# Proteome of uropathogenic Escherichia coli CFT073 grown anaerobically in glucose minimal medium (rows 1–383 of 2682)

Wild-type cells of the uropathogenic Escherichia coli strain CFT073, originally isolated from a urinary tract infection, were grown without oxygen in MOPS minimal medium with glucose as the sole carbon source and harvested in exponential phase. Whole-cell lysates were digested and measured by label-free mass spectrometry. The medium contains enough iron for growth, so the iron-uptake systems controlled by the ferric uptake regulator Fur should be largely repressed.

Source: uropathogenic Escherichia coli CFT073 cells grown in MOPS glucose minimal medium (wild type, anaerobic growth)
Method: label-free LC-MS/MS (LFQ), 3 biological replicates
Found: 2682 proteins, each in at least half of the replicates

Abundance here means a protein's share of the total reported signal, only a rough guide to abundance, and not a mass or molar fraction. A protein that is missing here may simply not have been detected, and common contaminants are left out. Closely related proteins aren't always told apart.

rank	gene	name	amount (%)
1	adhE	Bifunctional aldehyde-alcohol dehydrogenase AdhE	2.1
2	gapA	Glyceraldehyde-3-phosphate dehydrogenase	1.9
3	tufA	Elongation factor Tu 1	1.7
4	eno	Enolase	1.3
5	pflB	Formate acetyltransferase 1	1.2
6	fusA	Elongation factor G	1.1
7	gltB	Glutamate synthase [NADPH] large chain	1.1
8	pgk	Phosphoglycerate kinase	0.97
9	metE	5-methyltetrahydropteroyltriglutamate--homocysteine methyltransferase	0.97
10	rpoC	DNA-directed RNA polymerase subunit beta'	0.96
11	rpsA	Small ribosomal subunit protein bS1	0.87
12	rpoB	DNA-directed RNA polymerase subunit beta	0.83
13	glyA	Serine hydroxymethyltransferase	0.79
14	glnA	Glutamine synthetase	0.78
15	atpD	ATP synthase subunit beta	0.78
16	ptsI	Phosphoenolpyruvate-protein phosphotransferase	0.76
17	groEL	Chaperonin GroEL	0.73
18	atpA	ATP synthase subunit alpha	0.69
19	ompA	Outer membrane protein A	0.66
20	dppA	Periplasmic dipeptide transport protein	0.66
21	tig	Trigger factor	0.61
22	rpsC	Small ribosomal subunit protein uS3	0.59
23	pykF	Pyruvate kinase	0.58
24	tsf	Elongation factor Ts	0.57
25	rpoA	DNA-directed RNA polymerase subunit alpha	0.56
26	rplB	Large ribosomal subunit protein uL2	0.56
27	ilvC	Ketol-acid reductoisomerase (NADP(+))	0.53
28	tpiA	Triosephosphate isomerase	0.52
29	rplC	Large ribosomal subunit protein uL3	0.51
30	rpsB	Small ribosomal subunit protein uS2	0.5
31	ppc	Phosphoenolpyruvate carboxylase	0.5
32	dnaK	Chaperone protein DnaK	0.47
33	fba	Fructose-bisphosphate aldolase	0.47
34	rpsD	Small ribosomal subunit protein uS4	0.47
35	rplI	Large ribosomal subunit protein bL9	0.46
36	cysK	Cysteine synthase A	0.45
37	hns	DNA-binding protein H-NS	0.43
38	lysC	Aspartokinase	0.42
39	rplF	Large ribosomal subunit protein uL6	0.42
40	asd	Aspartate-semialdehyde dehydrogenase	0.42
41	carB	Carbamoyl phosphate synthase large chain	0.42
42	dapD	2,3,4,5-tetrahydropyridine-2,6-dicarboxylate N-succinyltransferase	0.41
43	gdhA	NADP-specific glutamate dehydrogenase	0.41
44	serA	D-3-phosphoglycerate dehydrogenase	0.4
45	argG	Argininosuccinate synthase	0.4
46	rplD	Large ribosomal subunit protein uL4	0.4
47	purL	Phosphoribosylformylglycinamidine synthase	0.4
48	ilvD	Dihydroxy-acid dehydratase	0.39
49	rpsE	Small ribosomal subunit protein uS5	0.39
50	tktA	Transketolase	0.38
51	pta	Phosphate acetyltransferase	0.38
52	rpsL	Small ribosomal subunit protein uS12	0.36
53	gltD	Glutamate synthase [NADPH] small chain	0.36
54	ybeJ	Glutamate/aspartate Periplasmic binding protein	0.35
55	rplJ	Large ribosomal subunit protein uL10	0.34
56	gadB	Glutamate decarboxylase beta	0.34
57	rplM	Large ribosomal subunit protein uL13	0.34
58	purA	Adenylosuccinate synthetase	0.34
59	aspC	Aminotransferase	0.34
60	pfkA	ATP-dependent 6-phosphofructokinase isozyme 1	0.34
61	hupA	DNA-binding protein HU-alpha	0.33
62	rpsJ	Small ribosomal subunit protein uS10	0.33
63	infB	Translation initiation factor IF-2	0.32
64	rpsG	Small ribosomal subunit protein uS7	0.32
65	atpF	ATP synthase subunit b	0.32
66	pnp	Polyribonucleotide nucleotidyltransferase	0.32
67	rplA	Large ribosomal subunit protein uL1	0.32
68	pykA	Pyruvate kinase II	0.32
69	rplR	Large ribosomal subunit protein uL18	0.32
70	rplV	Large ribosomal subunit protein uL22	0.32
71	oppA	Periplasmic oligopeptide-binding protein OppA	0.31
72	gpmI	2,3-bisphosphoglycerate-independent phosphoglycerate mutase	0.31
73	rplL	Large ribosomal subunit protein bL12	0.3
74	serC	Phosphoserine aminotransferase	0.3
75	clpB	Chaperone protein ClpB	0.29
76	ackA	Acetate kinase	0.29
77	rplO	Large ribosomal subunit protein uL15	0.29
78	rplX	Large ribosomal subunit protein uL24	0.28
79	cysI	Sulfite reductase [NADPH] hemoprotein beta-component	0.28
80	metK	S-adenosylmethionine synthase	0.28
81	rplN	Large ribosomal subunit protein uL14	0.27
82	purH	Bifunctional purine biosynthesis protein PurH	0.27
83	pgi	Glucose-6-phosphate isomerase	0.26
84	ilvE	Branched-chain-amino-acid aminotransferase	0.26
85	rpsS	Small ribosomal subunit protein uS19	0.26
86	glmS	Glutamine--fructose-6-phosphate aminotransferase [isomerizing]	0.26
87	rpmB	Large ribosomal subunit protein bL28	0.26
88	pheT	Phenylalanine--tRNA ligase beta subunit	0.25
89	aceE	Pyruvate dehydrogenase E1 component	0.25
90	gnd	6-phosphogluconate dehydrogenase, decarboxylating	0.25
91	rplE	Large ribosomal subunit protein uL5	0.25
92	bipA	Large ribosomal subunit assembly factor BipA	0.25
93	manX	PTS system mannose-specific EIIAB component	0.25
94	ydfZ	Putative selenoprotein YdfZ	0.24
95	htrA	peptidase Do	0.24
96	talB	Transaldolase B	0.24
97	rpsK	Small ribosomal subunit protein uS11	0.24
98	crr	PTS system glucose-specific EIIA component	0.24
99	atpG	ATP synthase gamma chain	0.24
100	guaB	Inosine-5'-monophosphate dehydrogenase	0.23
101	yebE	Inner membrane protein yebE	0.23
102	ilvA	L-threonine dehydratase	0.23
103	rplS	Large ribosomal subunit protein bL19	0.23
104	hisJ	Histidine-binding periplasmic protein	0.22
105	rpsF	Small ribosomal subunit protein bS6	0.22
106	livJ	Leu/Ile/Val-binding protein	0.22
107	ftsZ	Cell division protein FtsZ	0.22
108	rpsM	Small ribosomal subunit protein uS13	0.22
109	rplQ	Large ribosomal subunit protein bL17	0.22
110	leuA	2-isopropylmalate synthase	0.22
111	thrS	Threonine--tRNA ligase	0.22
112	lysS	Lysine--tRNA ligase	0.22
113	ahpC	Alkyl hydroperoxide reductase C	0.21
114	argH	Argininosuccinate lyase	0.21
115	thiC	Phosphomethylpyrimidine synthase	0.21
116	cysP	Thiosulfate-binding protein	0.21
117	rplK	Large ribosomal subunit protein uL11	0.21
118	purC	Phosphoribosylaminoimidazole-succinocarboxamide synthase	0.21
119	alaS	Alanine--tRNA ligase	0.21
120	dps	DNA protection during starvation protein	0.2
121	rpmD	Large ribosomal subunit protein uL30	0.2
122	nusA	Transcription termination/antitermination protein NusA	0.2
123	glnH	Glutamine-binding periplasmic protein	0.2
124	argB	Acetylglutamate kinase	0.2
125	hupB	DNA-binding protein HU-beta	0.19
126	kdsA	2-dehydro-3-deoxyphosphooctonate aldolase	0.19
127	aroG	Phospho-2-dehydro-3-deoxyheptonate aldolase, Phe-sensitive	0.19
128	rpsI	Small ribosomal subunit protein uS9	0.19
129	fabB	3-oxoacyl-[acyl-carrier-protein] synthase 1	0.18
130	glyS	Glycine--tRNA ligase beta subunit	0.18
131	valS	Valine--tRNA ligase	0.18
132	rpsQ	Small ribosomal subunit protein uS17	0.18
133	tpx	Thiol peroxidase	0.18
134	rpsT	Small ribosomal subunit protein bS20	0.18
135	pntA	NAD(P) transhydrogenase subunit alpha	0.18
136	leuC	3-isopropylmalate dehydratase large subunit	0.18
137	asnS	Asparagine--tRNA ligase	0.18
138	rne	Ribonuclease E	0.17
139	rplU	Large ribosomal subunit protein bL21	0.17
140	rplY	Large ribosomal subunit protein bL25	0.17
141	lrp	Leucine-responsive regulatory protein	0.17
142	purM	Phosphoribosylformylglycinamidine cyclo-ligase	0.17
143	serS	Serine--tRNA ligase	0.17
144	groES	Co-chaperonin GroES	0.17
145	ileS	Isoleucine--tRNA ligase	0.17
146	leuS	Leucine--tRNA ligase	0.16
147	rpsU	Small ribosomal subunit protein bS21	0.16
148	cusA	Cation efflux system protein CusA	0.16
149	copA	Copper-exporting P-type ATPase	0.16
150	ftsH	ATP-dependent zinc metalloprotease FtsH	0.16
151	lpdA	Dihydrolipoyl dehydrogenase	0.16
152	metQ	D-methionine-binding lipoprotein MetQ	0.16
153	trpA	Tryptophan synthase alpha chain	0.16
154	rplP	Large ribosomal subunit protein uL16	0.16
155	trpB	Tryptophan synthase beta chain	0.15
156	infC	Translation initiation factor IF-3	0.15
157	rho	Transcription termination factor Rho	0.15
158	pyrG	CTP synthase	0.15
159	fabG	3-oxoacyl-[acyl-carrier-protein] reductase FabG	0.15
160	fabI	Enoyl-[acyl-carrier-protein] reductase [NADH] FabI	0.15
161	prs	Ribose-phosphate pyrophosphokinase	0.15
162	rpsO	Small ribosomal subunit protein uS15	0.15
163	accC	Biotin carboxylase	0.15
164	rpmF	Large ribosomal subunit protein bL32	0.15
165	rpmG	Large ribosomal subunit protein bL33	0.15
166	proS	Proline--tRNA ligase	0.14
167	icd	Isocitrate dehydrogenase [NADP]	0.14
168	carA	Carbamoyl phosphate synthase small chain	0.14
169	rpsH	Small ribosomal subunit protein uS8	0.14
170	hisG	ATP phosphoribosyltransferase	0.14
171	yqjD	Uncharacterized protein YqjD	0.14
172	grcA	Autonomous glycyl radical cofactor	0.14
173	gltA	Citrate synthase	0.14
174	aspS	Aspartate--tRNA ligase	0.14
175	ydgH	Protein YdgH	0.14
176	rpmE	Large ribosomal subunit protein bL31	0.14
177	thrC	Threonine synthase	0.14
178	pheS	Phenylalanine--tRNA ligase alpha subunit	0.14
179	asnB	Asparagine synthetase B [glutamine-hydrolyzing]	0.13
180	skp	Chaperone protein Skp	0.13
181	ppiB	Peptidyl-prolyl cis-trans isomerase B	0.13
182	argD	Acetylornithine/succinyldiaminopimelate aminotransferase	0.13
183	tyrS	Tyrosine--tRNA ligase	0.13
184	artI	Arginine-binding periplasmic protein 1	0.13
185	mreB	Cell shape-determining protein MreB	0.13
186	rpsN	Small ribosomal subunit protein uS14	0.13
187	rpsP	Small ribosomal subunit protein bS16	0.13
188	thrA	Bifunctional aspartokinase/homoserine dehydrogenase	0.13
189	upp	Uracil phosphoribosyltransferase	0.13
190	lon	Lon protease	0.13
191	metAS	Homoserine O-succinyltransferase	0.13
192	ettA	Energy-dependent translational throttle protein EttA	0.13
193	pepD	Cytosol non-specific dipeptidase	0.13
194	frr	Ribosome-recycling factor	0.13
195	maoP	Macrodomain Ori protein	0.13
196	cysN	Sulfate adenylyltransferase subunit 1	0.13
197	purD	Phosphoribosylamine--glycine ligase	0.13
198	cusB	Cation efflux system protein CusB	0.12
199	adk	Adenylate kinase	0.12
200	minD	Septum site-determining protein MinD	0.12
201	yeaD	Putative glucose-6-phosphate 1-epimerase	0.12
202	rplW	Large ribosomal subunit protein uL23	0.12
203	ppa	Inorganic pyrophosphatase	0.12
204	pgm	Phosphoglucomutase	0.12
205	cysJ	Sulfite reductase [NADPH] flavoprotein alpha-component	0.12
206	rpmC	Large ribosomal subunit protein uL29	0.12
207	bcp	Putative peroxiredoxin bcp	0.12
208	udp	Uridine phosphorylase	0.12
209	leuB	3-isopropylmalate dehydrogenase	0.12
210	bamA	Outer membrane protein assembly factor BamA	0.12
211	fkpA	FKBP-type peptidyl-prolyl cis-trans isomerase FkpA	0.12
212	uspA	Universal stress protein A	0.12
213	hslU	ATP-dependent protease ATPase subunit HslU	0.12
214	hldD	ADP-L-glycero-D-manno-heptose-6-epimerase	0.11
215	ppiD	Periplasmic chaperone PpiD	0.11
216	mdh	Malate dehydrogenase	0.11
217	argC	N-acetyl-gamma-glutamyl-phosphate reductase	0.11
218	metF	5,10-methylenetetrahydrofolate reductase	0.11
219	guaA	GMP synthase [glutamine-hydrolyzing]	0.11
220	nusG	Transcription termination/antitermination protein NusG	0.11
221	zwf	Glucose-6-phosphate 1-dehydrogenase	0.11
222	eda	KHG/KDPG aldolase	0.11
223	sucB	Dihydrolipoyllysine-residue succinyltransferase component of 2-oxoglutarate dehydrogenase complex	0.11
224	katG	Catalase-peroxidase	0.11
225	rpmA	Large ribosomal subunit protein bL27	0.11
226	ptsH	Phosphocarrier protein HPr	0.11
227	accA	Acetyl-coenzyme A carboxylase carboxyl transferase subunit alpha	0.11
228	luxS	S-ribosylhomocysteine lyase	0.11
229	aroF	Phospho-2-dehydro-3-deoxyheptonate aldolase, Tyr-sensitive	0.11
230	arcA	Aerobic respiration control protein ArcA	0.1
231	purB	Adenylosuccinate lyase	0.1
232	spy	Periplasmic chaperone Spy	0.1
233	ptsG	PTS system glucose-specific EIICB component	0.1
234	metL	Bifunctional aspartokinase/homoserine dehydrogenase 2	0.1
235	htpG	Chaperone protein HtpG	0.1
236	argI	Ornithine carbamoyltransferase	0.1
237	secD	Protein translocase subunit SecD	0.1
238	osmY	Osmotically-inducible protein Y	0.1
239	argA	Amino-acid acetyltransferase	0.1
240	gyrA	DNA gyrase subunit A	0.1
241	yajQ	Nucleotide-binding protein YajQ	0.1
242	aceF	Dihydrolipoyllysine-residue acetyltransferase component of pyruvate dehydrogenase complex	0.1
243	metG	Methionine--tRNA ligase	0.1
244	clpX	ATP-dependent Clp protease ATP-binding subunit ClpX	0.1
245	nuoG	NADH-quinone oxidoreductase subunit G	0.1
246	rpoZ	DNA-directed RNA polymerase subunit omega	0.099
247	atpH	ATP synthase subunit delta	0.098
248	speA	Biosynthetic arginine decarboxylase	0.098
249	glnS	Glutamine--tRNA ligase	0.097
250	rpoD	RNA polymerase sigma factor RpoD	0.096
251	hflC	Modulator of FtsH protease HflC	0.095
252	zapB	Cell division protein ZapB	0.095
253	gyrB	DNA gyrase subunit B	0.094
254	frdA	Fumarate reductase flavoprotein subunit	0.093
255	acrA	Acriflavine resistance protein A	0.093
256	pepA	Cytosol aminopeptidase	0.092
257	hisB	Histidine biosynthesis bifunctional protein HisB	0.092
258	recA	Protein RecA	0.092
259	fbaB	Fructose-bisphosphate aldolase class 1	0.092
260	nadE	NH(3)-dependent NAD(+) synthetase	0.092
261	hdeB	Acid stress chaperone HdeB	0.09
262	artJ	Arginine-binding periplasmic protein 2	0.09
263	secA	Protein translocase subunit SecA	0.089
264	livK	Leucine-specific-binding protein	0.089
265	rplT	Large ribosomal subunit protein bL20	0.088
266	hisC	Histidinol-phosphate aminotransferase	0.088
267	ahpF	Alkyl hydroperoxide reductase subunit F	0.087
268	dacC	D-alanyl-D-alanine carboxypeptidase DacC	0.087
269	hisD	Histidinol dehydrogenase	0.087
270	leuD	3-isopropylmalate dehydratase small subunit	0.086
271	cspE	Cold shock-like protein CspE	0.086
272	acpP	Acyl carrier protein	0.086
273	hflK	Protein HflK	0.085
274	rpsR	Small ribosomal subunit protein bS18	0.085
275	tolB	Tol-Pal system protein TolB	0.085
276	trxA	Thioredoxin 1	0.085
277	c5373	site-specific DNA-methyltransferase (adenine-specific)	0.084
278	kbp	Potassium binding protein Kbp	0.084
279	sucA	2-oxoglutarate dehydrogenase E1 component	0.084
280	ybiS	Probable L,D-transpeptidase YbiS	0.084
281	pntB	NAD(P) transhydrogenase subunit beta	0.084
282	uspG	Universal stress protein G	0.083
283	fabD	Malonyl CoA-acyl carrier protein transacylase	0.083
284	rnb	Exoribonuclease 2	0.083
285	ydgA	Protein YdgA	0.083
286	atpC	ATP synthase epsilon chain	0.083
287	damX	Cell division protein DamX	0.082
288	tmaR	Pole-localizer protein TmaR	0.082
289	purT	Formate-dependent phosphoribosylglycinamide formyltransferase	0.082
290	ribH	6,7-dimethyl-8-ribityllumazine synthase	0.082
291	dapA	4-hydroxy-tetrahydrodipicolinate synthase	0.082
292	aceA	Isocitrate lyase	0.082
293	ydfG	NADP-dependent 3-hydroxy acid dehydrogenase YdfG	0.081
294	panC	Pantothenate synthetase	0.081
295	cspC	Cold shock-like protein CspC	0.081
296	rnr	Ribonuclease R	0.081
297	glk	Glucokinase	0.08
298	mukB	Chromosome partition protein MukB	0.079
299	aroA	3-phosphoshikimate 1-carboxyvinyltransferase	0.079
300	purF	Amidophosphoribosyltransferase	0.079
301	cysA	Sulfate/thiosulfate import ATP-binding protein CysA	0.079
302	acnB	Aconitate hydratase B	0.079
303	guaC	GMP reductase	0.079
304	c1140	NAD(P)H dehydrogenase (quinone)	0.078
305	ydiJ	D-2-hydroxyglutarate dehydrogenase	0.078
306	ychF	Ribosome-binding ATPase YchF	0.077
307	fabF	3-oxoacyl-[acyl-carrier-protein] synthase 2	0.077
308	dppD	ABC-type dipeptide transporter	0.077
309	ihfB	Integration host factor subunit beta	0.076
310	nirB	Nitrite reductase [NAD(P)H] large subunit	0.075
311	dppF	Dipeptide transport ATP-binding protein dppF	0.075
312	accD	Acetyl-coenzyme A carboxylase carboxyl transferase subunit beta	0.074
313	hisS	Histidine--tRNA ligase	0.073
314	ilvI	Acetolactate synthase	0.073
315	nfnB	Oxygen-insensitive NAD(P)H nitroreductase	0.073
316	ompR	DNA-binding dual transcriptional regulator OmpR	0.073
317	hisF	Imidazole glycerol phosphate synthase subunit HisF	0.072
318	efp	Elongation factor P	0.072
319	prlC	Oligopeptidase A	0.071
320	trpS	Tryptophan--tRNA ligase	0.071
321	deaD	ATP-dependent RNA helicase DeaD	0.071
322	secB	Protein-export protein SecB	0.071
323	yebL	High-affinity zinc uptake system protein ZnuA	0.071
324	mglB	D-galactose/methyl-galactoside binding periplasmic protein MglB	0.07
325	nuoC	NADH-quinone oxidoreductase subunit C/D	0.07
326	yaeH	UPF0325 protein YaeH	0.07
327	trpE	Anthranilate synthase component 1	0.07
328	manB	Phosphomannomutase	0.069
329	hldE	Bifunctional protein HldE	0.069
330	sucC	Succinate--CoA ligase [ADP-forming] subunit beta	0.068
331	fumB	Fumarate hydratase class I	0.068
332	uspF	Universal stress protein F	0.067
333	gltX	Glutamate--tRNA ligase	0.067
334	cusF	Cation efflux system protein CusF	0.067
335	nadA	Quinolinate synthase	0.066
336	hybC	Hydrogenase-2 large chain	0.064
337	crp	cAMP-activated global transcriptional regulator CRP	0.064
338	gpmA	2,3-bisphosphoglycerate-dependent phosphoglycerate mutase	0.064
339	metN	Methionine import ATP-binding protein MetN	0.064
340	murA	UDP-N-acetylglucosamine 1-carboxyvinyltransferase	0.063
341	proA	Gamma-glutamyl phosphate reductase	0.063
342	sdhA	Succinate dehydrogenase flavoprotein subunit	0.062
343	glmM	Phosphoglucosamine mutase	0.062
344	trpC	Tryptophan biosynthesis protein TrpCF	0.062
345	proQ	RNA chaperone ProQ	0.062
346	cysD	Sulfate adenylyltransferase subunit 2	0.062
347	nlpA	Lipoprotein 28	0.061
348	deoB	Phosphopentomutase	0.061
349	dksA	RNA polymerase-binding transcription factor DksA	0.061
350	c3696	Putative glycerol-3-phosphate cytidyltransferase	0.061
351	ihfA	Integration host factor subunit alpha	0.061
352	trpD	Anthranilate phosphoribosyltransferase	0.06
353	grxD	Glutaredoxin 4	0.06
354	frmA	S-(hydroxymethyl)glutathione dehydrogenase	0.059
355	pepN	Aminopeptidase N	0.059
356	gldA	Glycerol dehydrogenase	0.059
357	prc	Tail-specific protease	0.058
358	yeiP	Elongation factor P-like protein	0.058
359	arnA	Bifunctional polymyxin resistance protein ArnA	0.057
360	hisA	1-(5-phosphoribosyl)-5-[(5-phosphoribosylamino)methylideneamino] imidazole-4-carboxamide isomerase	0.057
361	infA	Translation initiation factor IF-1	0.057
362	yeaG	Serine/threonine kinase YeaG	0.057
363	csrA	Translational regulator CsrA	0.057
364	poxB	Pyruvate dehydrogenase [ubiquinone]	0.057
365	hdeA	Acid stress chaperone HdeA	0.056
366	grxB	Glutaredoxin 2	0.056
367	sucD	Succinate--CoA ligase [ADP-forming] subunit alpha	0.056
368	ispG	4-hydroxy-3-methylbut-2-en-1-yl diphosphate synthase (flavodoxin)	0.056
369	maeA	NAD-dependent malic enzyme	0.056
370	rpmH	Large ribosomal subunit protein bL34	0.056
371	surA	Chaperone SurA	0.056
372	gmhA	Phosphoheptose isomerase	0.055
373	fbaA	Fructose-bisphosphate aldolase class 2	0.054
374	rpiA	Ribose-5-phosphate isomerase A	0.054
375	ftnA	Bacterial non-heme ferritin	0.054
376	greA	Transcription elongation factor GreA	0.053
377	rbsB	Ribose import binding protein RbsB	0.053
378	rhlB	ATP-dependent RNA helicase RhlB	0.053
379	slp	Outer membrane protein Slp	0.052
380	yhgF	Protein yhgF	0.052
381	osmE	Osmotically-inducible putative lipoprotein OsmE	0.052
382	nuoF	NADH-quinone oxidoreductase subunit F	0.051
383	polA	DNA polymerase I	0.051

Fermentation enzymes rank near the top, with the bifunctional aldehyde-alcohol dehydrogenase AdhE and pyruvate formate-lyase (PflB) alongside glycolytic enzymes such as GapA, enolase and phosphoglycerate kinase, as expected for anaerobic growth on glucose. Amino acid biosynthetic enzymes such as MetE, GlyA, GlnA and IlvC are also abundant, reflecting growth in a medium without amino acids.